## NP-40 solubility of pre-existing proteins in human K562 cells one hour after 44°C heat shock versus mock shock (rows 1–243 of 487)

K562 cells were given a 10-minute 44°C heat shock or a 37°C mock shock and then left to recover at 37°C for one hour. Only the NP-40-soluble fraction was analysed, so lower values after heat indicate proteins still partly aggregated. Recovery involves chaperone-driven disaggregation.

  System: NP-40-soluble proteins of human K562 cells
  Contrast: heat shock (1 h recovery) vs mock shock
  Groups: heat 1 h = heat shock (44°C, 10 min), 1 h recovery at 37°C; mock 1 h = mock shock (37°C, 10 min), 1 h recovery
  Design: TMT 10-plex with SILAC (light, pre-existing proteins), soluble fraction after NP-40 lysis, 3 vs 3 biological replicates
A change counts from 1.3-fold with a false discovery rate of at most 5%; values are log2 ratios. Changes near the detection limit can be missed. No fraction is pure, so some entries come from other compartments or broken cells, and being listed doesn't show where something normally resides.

Of 5389 proteins compared, 58 were higher and 429 lower in “heat 1 h” than in “mock 1 h”.

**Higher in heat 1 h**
Gene	Protein	Log2 ratio	Consistent replicates
RRAGB	Ras-related GTP-binding protein B	+1.1	2/2
ACP2	Lysosomal acid phosphatase	+0.8	2/2
H1-4	Histone H1.4	+0.8	3/3
H1-5	Histone H1.5	+0.8	3/3
H1-3	Histone H1.3	+0.7	3/3
TTC3	E3 ubiquitin-protein ligase TTC3	+0.7	2/2
NOP16	Nucleolar protein 16	+0.6	2/2
RPL26	Large ribosomal subunit protein uL24	+0.6	2/2
TPM4	Tropomyosin alpha-4 chain	+0.6	3/3
NUCB1	Nucleobindin-1	+0.6	3/3
TPM1	Tropomyosin 1 (Alpha), isoform CRA_m	+0.6	3/3
RPL23A	60S ribosomal protein L23a	+0.5	3/3
H1-2	Histone H1.2	+0.5	3/3
NDUFA13	NADH dehydrogenase [ubiquinone] 1 alpha subcomplex subunit 13	+0.5	3/3
A0A087WSV8	Nucleobindin 2, isoform CRA_b	+0.5	3/3
RPL37A	60S ribosomal protein L37a	+0.5	2/2
VAMP3	Vesicle-associated membrane protein 3	+0.5	3/3
RPL34	Large ribosomal subunit protein eL34	+0.5	3/3
DRAP1	Dr1-associated corepressor	+0.5	3/3
EPCAM	Epithelial cell adhesion molecule	+0.5	3/3
RPL12	Large ribosomal subunit protein uL11	+0.5	3/3
HEXB	Beta-hexosaminidase subunit beta	+0.5	3/3
LMBRD1	Lysosomal cobalamin transport escort protein LMBD1	+0.4	3/3
VAMP8	Vesicle-associated membrane protein 8	+0.4	3/3
RPE	Ribulose-phosphate 3-epimerase	+0.4	3/3
TSPO	Putative peripheral benzodiazepine receptor-related protein	+0.4	3/3
RNF103-CHMP3	Protein RNF103-CHMP3	+0.4	2/2
RPL31	Large ribosomal subunit protein eL31	+0.4	3/3
SLC6A6	Transporter	+0.4	2/2
SOD2	Superoxide dismutase	+0.4	3/3
YBX1	Y-box-binding protein 1	+0.4	3/3
RPS18	Small ribosomal subunit protein uS13	+0.4	3/3
CHMP2A	Charged multivesicular body protein 2a	+0.4	3/3
HMGB1	High mobility group protein B1	+0.4	3/3
RPL8	Large ribosomal subunit protein uL2	+0.4	3/3
FIS1	Mitochondrial fission 1 protein	+0.4	3/3
BANF1	Barrier-to-autointegration factor	+0.4	3/3
AK3	GTP:AMP phosphotransferase AK3, mitochondrial	+0.4	3/3
EXOSC7	Exosome complex component RRP42	+0.4	3/3
REXO2	Oligoribonuclease, mitochondrial	+0.4	3/3
ARF6	ADP-ribosylation factor 6	+0.4	3/3
BCAP31	B-cell receptor-associated protein 31	+0.4	3/3
NDUFA8	NADH dehydrogenase [ubiquinone] 1 alpha subcomplex subunit 8	+0.4	3/3
RPL10A	Large ribosomal subunit protein uL1	+0.4	3/3
TOR1AIP2	Torsin-1A-interacting protein 2	+0.4	2/2
LRRC59	Leucine-rich repeat-containing protein 59	+0.4	3/3
LRPAP1	Alpha-2-macroglobulin receptor-associated protein	+0.4	3/3
HDDC2	5'-deoxynucleotidase HDDC2	+0.4	3/3
RPS4X	Small ribosomal subunit protein eS4, X isoform	+0.4	3/3
EEA1	Early endosome antigen 1	+0.4	3/3
CCDC124	Coiled-coil domain-containing protein 124	+0.4	3/3
FUNDC2	FUN14 domain-containing protein 2	+0.4	3/3
MGST3	Glutathione S-transferase 3, mitochondrial	+0.4	3/3
EXOSC5	Exosome complex component RRP46	+0.4	3/3
RPS15	40S ribosomal protein S15	+0.4	2/2
RPL28	Large ribosomal subunit protein eL28	+0.4	3/3
PPP1R14A	Protein phosphatase 1 regulatory subunit 14A	+0.4	3/3
PQBP1	Polyglutamine-binding protein 1	+0.4	3/3

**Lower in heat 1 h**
Gene	Name	Log2 ratio	Consistent replicates
ANKRD11	Ankyrin repeat domain-containing protein 11	-2.3	2/2
CISD3	CDGSH iron-sulfur domain-containing protein 3, mitochondrial	-2.1	2/2
PCGF5	Polycomb group RING finger protein 5	-1.7	2/2
SENP3	Protein SENP3-EIF4A1	-1.6	2/2
TONSL	Tonsoku-like protein	-1.5	2/2
HELLS	Helicase, lymphoid-specific, isoform CRA_b	-1.5	3/3
PAPOLG	Poly(A) polymerase gamma	-1.5	3/3
DNMT3B	DNA (cytosine-5)-methyltransferase 3B	-1.4	2/2
TRAF3IP2	E3 ubiquitin ligase TRAF3IP2	-1.4	2/2
CHD8	Chromodomain-helicase-DNA-binding protein 8	-1.4	3/3
C19ORF47	Chromosome 19 open reading frame 47	-1.4	2/2
ELF2	ETS-related transcription factor Elf-2	-1.3	2/2
SCML2	Sex comb on midleg-like protein 2	-1.3	3/3
NOM1	Nucleolar MIF4G domain-containing protein 1	-1.3	3/3
RRP1	Ribosomal RNA processing protein 1 homolog A	-1.2	3/3
UBN2	Ubinuclein-2	-1.2	3/3
MTF2	Metal-response element-binding transcription factor 2	-1.2	2/2
HNRNPH2	Heterogeneous nuclear ribonucleoprotein H2	-1.2	3/3
BAZ1A	Bromodomain adjacent to zinc finger domain protein 1A	-1.2	3/3
WRN	Bifunctional 3'-5' exonuclease/ATP-dependent helicase WRN	-1.2	3/3
HPF1	Histone PARylation factor 1	-1.1	3/3
BEND3	BEN domain-containing protein 3	-1.1	2/2
TARDBP	TAR DNA-binding protein 43	-1.1	3/3
ANP32E	Acidic leucine-rich nuclear phosphoprotein 32 family member E	-1.1	3/3
GTF2I	General transcription factor II-I	-1.1	3/3
CWC22	Pre-mRNA-splicing factor CWC22 homolog	-1.1	3/3
CDC7	Cell division cycle 7-related protein kinase	-1.1	2/2
HOXB4	Homeobox protein Hox-B4	-1.0	3/3
NKRF	NF-kappa-B-repressing factor	-1.0	3/3
LIG3	DNA ligase 3	-1.0	3/3
RSF1	Remodeling and spacing factor 1	-1.0	3/3
CDK11B	Cyclin-dependent kinase 11B	-1.0	3/3
ZMYM4	Zinc finger MYM-type protein 4	-1.0	3/3
PPP4R3B	Serine/threonine-protein phosphatase 4 regulatory subunit 3B	-1.0	3/3
MMS22L	Protein MMS22-like	-1.0	2/2
RBM5	RNA-binding protein 5	-1.0	3/3
UHRF1	E3 ubiquitin-protein ligase UHRF1	-1.0	3/3
KIF4A	Chromosome-associated kinesin KIF4A	-1.0	3/3
NOC4L	Nucleolar complex protein 4 homolog	-0.9	3/3
PRPF6	Pre-mRNA-processing factor 6	-0.9	3/3
PDS5A	Sister chromatid cohesion protein PDS5 homolog A	-0.9	3/3
MATR3	Matrin-3	-0.9	3/3
NOP9	Nucleolar protein 9	-0.9	3/3
RBMX2	RNA-binding motif protein, X-linked 2	-0.9	3/3
ACTR5	Actin-related protein 5	-0.9	3/3
HNRNPA0	Heterogeneous nuclear ribonucleoprotein A0	-0.9	3/3
GTF3C1	General transcription factor 3C polypeptide 1	-0.9	3/3
SKP2	S-phase kinase-associated protein 2	-0.9	3/3
EYA3	Eyes absent homolog	-0.9	3/3
EXOSC10	Exosome complex component 10	-0.9	3/3
PARP1	Poly [ADP-ribose] polymerase 1	-0.9	3/3
GPATCH4	G patch domain-containing protein 4	-0.9	3/3
KIN	DNA/RNA-binding protein KIN17	-0.9	3/3
PUM3	Pumilio homolog 3	-0.9	3/3
PAF1	RNA polymerase II-associated factor 1 homolog	-0.9	3/3
KIF20B	Kinesin-like protein KIF20B	-0.9	3/3
RBM15	Putative RNA-binding protein 15	-0.9	3/3
CBFA2T3	Protein CBFA2T3	-0.9	3/3
NPAT	Protein NPAT	-0.9	2/2
HNRNPH3	Heterogeneous nuclear ribonucleoprotein H3	-0.9	3/3
DUS1L	tRNA-dihydrouridine(16/17) synthase	-0.9	2/2
BCOR	BCL-6 corepressor	-0.9	3/3
RAD18	E3 ubiquitin-protein ligase RAD18	-0.9	3/3
CTNNBL1	Beta-catenin-like protein 1	-0.9	3/3
PPM1G	Protein phosphatase 1G	-0.8	3/3
DCUN1D5	DCN1-like protein	-0.8	3/3
GTF3C3	General transcription factor 3C polypeptide 3	-0.8	3/3
ARID3A	AT-rich interactive domain-containing protein 3A	-0.8	3/3
HIRA	Protein HIRA	-0.8	3/3
LAS1L	Ribosomal biogenesis protein LAS1L	-0.8	3/3
PHF20L1	PHD finger protein 20-like protein 1	-0.8	2/2
UTP20	Small subunit processome component 20 homolog	-0.8	3/3
CHD7	Chromodomain-helicase-DNA-binding protein 7	-0.8	3/3
MCRS1	Microspherule protein 1	-0.8	3/3
NELFCD	Negative elongation factor C/D	-0.8	3/3
SLIRP	SRA stem-loop-interacting RNA-binding protein, mitochondrial	-0.8	3/3
DAXX	Death domain-associated protein 6	-0.8	3/3
DDX50	ATP-dependent RNA helicase DDX50	-0.8	3/3
ZC3H11A	Zinc finger CCCH domain-containing protein 11A	-0.8	3/3
NAB2	NGFI-A-binding protein 2	-0.8	3/3
MLF2	Myeloid leukemia factor 2	-0.8	2/2
ZMYM3	Zinc finger MYM-type protein 3	-0.8	3/3
USP48	Ubiquitin carboxyl-terminal hydrolase 48	-0.8	3/3
CDC45	Cell division control protein 45 homolog	-0.8	3/3
SMARCB1	SWI/SNF-related matrix-associated actin-dependent regulator of chromatin subfamily B member 1	-0.8	3/3
DDX41	Probable ATP-dependent RNA helicase DDX41	-0.8	3/3
RBM14	RNA-binding protein 14	-0.8	3/3
KIFC1	Kinesin-like protein KIFC1	-0.8	3/3
CHD1L	Chromodomain-helicase-DNA-binding protein 1-like	-0.8	3/3
FOXK2	Forkhead box protein K2	-0.8	3/3
ESF1	ESF1 homolog	-0.8	3/3
SUGP2	SURP and G-patch domain-containing protein 2	-0.8	3/3
PIAS4	E3 SUMO-protein ligase PIAS4	-0.8	2/2
CLK3	Dual-specificity protein kinase CLK3	-0.8	3/3
NOP14	Nucleolar protein 14	-0.8	3/3
UTP25	U3 small nucleolar RNA-associated protein 25 homolog	-0.8	3/3
XPC	DNA repair protein complementing XP-C cells	-0.8	3/3
MSL1	Male-specific lethal 1 homolog	-0.8	3/3
SETD1A	Histone-lysine N-methyltransferase SETD1A	-0.8	3/3
RBM4	RNA-binding protein 4	-0.8	3/3
TRIM24	Transcription intermediary factor 1-alpha	-0.8	3/3
ARID3B	AT-rich interactive domain-containing protein 3B	-0.8	2/2
URB1	Nucleolar pre-ribosomal-associated protein 1	-0.8	3/3
SMARCA4	SWI/SNF-related matrix-associated actin-dependent regulator of chromatin subfamily A member 4	-0.8	3/3
SLX9	Ribosome biogenesis protein SLX9 homolog	-0.8	2/2
LIN54	Protein lin-54 homolog	-0.8	3/3
AKAP17A	A-kinase anchor protein 17A	-0.8	3/3
RBM19	Probable RNA-binding protein 19	-0.8	3/3
DDX11L8	Putative ATP-dependent DNA helicase DDX11-like protein 8	-0.8	2/2
BAZ2A	Bromodomain adjacent to zinc finger domain protein 2A	-0.8	3/3
RAVER1	Ribonucleoprotein PTB-binding 1	-0.8	3/3
HMCES	Embryonic stem cell-specific 5-hydroxymethylcytosine-binding protein	-0.8	3/3
FEN1	Flap endonuclease 1	-0.8	3/3
RBM12B	RNA-binding protein 12B	-0.8	3/3
CTR9	RNA polymerase-associated protein CTR9 homolog	-0.7	3/3
BRD4	Bromodomain-containing protein 4	-0.7	3/3
NOC2L	Nucleolar complex protein 2 homolog	-0.7	3/3
PPIG	Peptidyl-prolyl cis-trans isomerase G	-0.7	3/3
SON	Protein SON	-0.7	3/3
NOL8	Nucleolar protein 8	-0.7	3/3
RNPC3	RNA-binding region-containing protein 3	-0.7	2/2
REXO1	RNA exonuclease 1 homolog	-0.7	3/3
HNRNPM	Heterogeneous nuclear ribonucleoprotein M	-0.7	3/3
YTHDC1	YTH domain-containing protein 1	-0.7	3/3
RECQL5	ATP-dependent DNA helicase Q5	-0.7	3/3
WAC	WW domain-containing adapter protein with coiled-coil	-0.7	3/3
TFIP11	Tuftelin-interacting protein 11	-0.7	3/3
TAF4	Transcription initiation factor TFIID subunit 4	-0.7	3/3
ZNF318	Zinc finger protein 318	-0.7	3/3
USP11	Ubiquitin carboxyl-terminal hydrolase 11	-0.7	3/3
MBTD1	MBT domain-containing protein 1	-0.7	3/3
CHD1	Chromodomain-helicase-DNA-binding protein 1	-0.7	3/3
SMARCD2	SMARCD2 protein	-0.7	3/3
PRC1	Protein regulator of cytokinesis 1	-0.7	3/3
SRBD1	S1 RNA-binding domain-containing protein 1	-0.7	3/3
ADNP	Activity-dependent neuroprotector homeobox protein	-0.7	3/3
TOP3A	DNA topoisomerase 3-alpha	-0.7	3/3
PDCD2	Programmed cell death protein 2	-0.7	3/3
SMARCA5	SWI/SNF-related matrix-associated actin-dependent regulator of chromatin subfamily A member 5	-0.7	3/3
ZNF451	E3 SUMO-protein ligase ZNF451	-0.7	3/3
RRP1B	Ribosomal RNA processing protein 1 homolog B	-0.7	3/3
USP28	Ubiquitin carboxyl-terminal hydrolase 28	-0.7	3/3
ABT1	Activator of basal transcription 1	-0.7	3/3
GTF3C2	General transcription factor 3C polypeptide 2	-0.7	3/3
PNKP	Bifunctional polynucleotide phosphatase/kinase	-0.7	3/3
XRCC5	X-ray repair cross-complementing protein 5	-0.7	3/3
QSER1	Glutamine and serine-rich protein 1	-0.7	3/3
TOPBP1	DNA topoisomerase 2-binding protein 1	-0.7	3/3
NOL9	Polynucleotide 5'-hydroxyl-kinase NOL9	-0.7	3/3
ZGPAT	Zinc finger CCCH-type with G patch domain-containing protein	-0.7	3/3
INTS12	Integrator complex subunit 12	-0.7	3/3
PRAME	Melanoma antigen preferentially expressed in tumors	-0.7	3/3
VRK1	Serine/threonine-protein kinase VRK1	-0.7	3/3
PUS1	tRNA pseudouridine synthase	-0.7	3/3
TRNAU1AP	tRNA selenocysteine 1-associated protein 1	-0.7	3/3
SMARCE1	SWI/SNF-related matrix-associated actin-dependent regulator of chromatin subfamily E member 1	-0.7	3/3
ZNHIT6	Box C/D snoRNA protein 1	-0.7	3/3
SETD2	Histone-lysine N-methyltransferase SETD2	-0.7	3/3
CDC73	Parafibromin	-0.7	3/3
TAF6	Transcription initiation factor TFIID subunit 6	-0.7	3/3
SMARCAD1	SWI/SNF-related matrix-associated actin-dependent regulator of chromatin subfamily A containing DEAD/H box 1	-0.7	3/3
NELFA	Negative elongation factor A	-0.7	3/3
CLP1	Polyribonucleotide 5'-hydroxyl-kinase Clp1	-0.7	3/3
SMARCA2	SWI/SNF-related matrix-associated actin-dependent regulator of chromatin subfamily A member 2	-0.7	3/3
SMARCAL1	SWI/SNF-related matrix-associated actin-dependent regulator of chromatin subfamily A-like protein 1	-0.7	3/3
CHTF18	Chromosome transmission fidelity protein 18 homolog	-0.7	3/3
MSH6	DNA mismatch repair protein Msh6	-0.7	3/3
EZH2	Histone-lysine N-methyltransferase EZH2	-0.7	3/3
LRWD1	Leucine-rich repeat and WD repeat-containing protein 1	-0.7	3/3
POGZ	Pogo transposable element with ZNF domain	-0.7	3/3
TST	Thiosulfate sulfurtransferase	-0.7	3/3
NIPBL	Nipped-B-like protein	-0.7	3/3
XAB2	Pre-mRNA-splicing factor SYF1	-0.7	3/3
PCF11	Pre-mRNA cleavage complex 2 protein Pcf11	-0.7	3/3
CD2BP2	CD2 antigen cytoplasmic tail-binding protein 2	-0.7	3/3
MLH1	DNA mismatch repair protein Mlh1	-0.7	3/3
POLR1E	DNA-directed RNA polymerase I subunit RPA49	-0.6	3/3
FANCD2	Fanconi anemia group D2 protein	-0.6	3/3
WRNIP1	ATPase WRNIP1	-0.6	3/3
CHD4	Chromodomain-helicase-DNA-binding protein 4	-0.6	3/3
PES1	Pescadillo homolog	-0.6	3/3
PAXBP1	PAX3- and PAX7-binding protein 1	-0.6	3/3
XRCC1	DNA repair protein XRCC1	-0.6	3/3
NCBP3	Nuclear cap-binding protein subunit 3	-0.6	3/3
BPTF	Nucleosome-remodeling factor subunit BPTF	-0.6	3/3

The proteins that are still less soluble are largely the nuclear chromatin and transcription factors that aggregate on heating, such as HELLS, TONSL, DNMT3B, CHD8, BAZ1A and TARDBP. Linker histones H1.2 to H1.5 and several large ribosomal subunit proteins are modestly more soluble.